**Stomatin (STOM) in Canis lupus**

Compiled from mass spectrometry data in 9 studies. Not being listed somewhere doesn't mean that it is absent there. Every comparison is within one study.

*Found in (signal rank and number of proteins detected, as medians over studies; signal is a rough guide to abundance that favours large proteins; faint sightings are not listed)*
* endothelial colony-forming cells	#410 of 7200 (1 study)
* mammary tumor	#580 of 2000 (1 study)
* SI-6 cells (Canis lupus familiaris with Influenza A virus)	#780 of 1300 (1 study)
* MDCK cells (Canis lupus familiaris with Influenza A virus)	#840 of 1300 (1 study)

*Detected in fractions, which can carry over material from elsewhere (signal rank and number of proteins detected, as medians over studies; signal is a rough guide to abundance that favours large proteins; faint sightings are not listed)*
* dog uterine stromal cells, extracellular vesicles	#110 of 2200 (1 study)
* cecum, mucus	#200 of 2700 (1 study)
* MDCK cells, extracellular vesicles	#120 of 780 (1 study)
* distal colon, mucus	#280 of 3600 (1 study)
* proximal colon, mucus	#370 of 3200 (1 study)
* ileum, mucus	#470 of 3100 (1 study)
* duodenum, mucus	#970 of 3300 (1 study)

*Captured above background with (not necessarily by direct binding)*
* OSBP-TurboID vs wild-type cells without TurboID — streptavidin pull-downs from canine MDCK cells stably expressing OSBP-TurboID-HA vs streptavidin pull-downs from wild-type canine MDCK cells without TurboID — 35× (n=3)
* claudin 1 pull-down vs GFP alone — anti-GFP pull-downs from MDCK-C7 cells expressing tagged human claudins or GFP — 2.3× (n=4)
* claudin 10b pull-down vs GFP alone — anti-GFP pull-downs from MDCK-C7 cells expressing tagged human claudins or GFP — 6× (n=4)
* claudin 11 pull-down vs GFP alone — anti-GFP pull-downs from MDCK-C7 cells expressing tagged human claudins or GFP — 2.1× (n=4)
* claudin 12 pull-down vs GFP alone — anti-GFP pull-downs from MDCK-C7 cells expressing tagged human claudins or GFP — 6.9× (n=4); this study has 6 more such comparisons

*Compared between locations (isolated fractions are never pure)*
* SEC fraction 3 vs SEC fraction 5 — pooled cerebrospinal fluid from dogs — quantified only in SEC fraction 3 (n=3)
* proximal colon vs jejunum — gastrointestinal mucus from dogs — 8× higher (n=2)